# Streptomyces coelicolor SCO0387 – Bi-domain oxidoreductase

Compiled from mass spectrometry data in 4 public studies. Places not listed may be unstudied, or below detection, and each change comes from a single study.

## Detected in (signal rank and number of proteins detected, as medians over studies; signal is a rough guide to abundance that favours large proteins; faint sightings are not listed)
- cultured cells [no. 300 of 1900 (4 studies, 250 to 820)]

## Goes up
- 65 h vs 33 h after inoculation (after vs before phosphate depletion) — mycelium of Streptomyces coelicolor M1152 from batch fermentations — 1.9× (n=3)
- strain 2H1A vs wild type — Streptomyces coelicolor colonies grown on SFM agar — 2.7× (n=3)
- strain 8H1B vs wild type — Streptomyces coelicolor colonies grown on SFM agar — 2.3× (n=3)
- strain 9H1A vs wild type — Streptomyces coelicolor colonies grown on SFM agar — 1.5× (n=3)
- strain 9H1B vs wild type — Streptomyces coelicolor colonies grown on SFM agar — 2.1× (n=3)